== PER54 (Peroxidase 54) in Arabidopsis thaliana [Q9FG34] ==

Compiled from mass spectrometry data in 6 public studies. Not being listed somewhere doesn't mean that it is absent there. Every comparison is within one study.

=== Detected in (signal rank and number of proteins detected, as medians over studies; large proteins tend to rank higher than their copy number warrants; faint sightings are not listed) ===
• root [no. 2000 of 7600 (3 studies, 1400 to 2600)]
• whole plant [no. 3100 of 4800 (2 studies, 2900 to 3300)]

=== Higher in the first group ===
• snap33-1 mutant vs wild type [12-day-old Arabidopsis thaliana seedlings]: 16× (n=3)
• nitrogen starvation vs control with nitrogen [Arabidopsis thaliana Col-0 plants]: 2.6× (n=4)
• nitrogen starvation vs control with nitrogen, in atg5 knockout [Arabidopsis thaliana plants]: 12× (n=4)
• nitrogen starvation vs control with nitrogen, in atg7 knockout [Arabidopsis thaliana plants]: 5.4× (n=4)
• nitrogen starvation vs control with nitrogen, in atg8 nine-gene mutant [Arabidopsis thaliana plants]: 3.1× (n=4)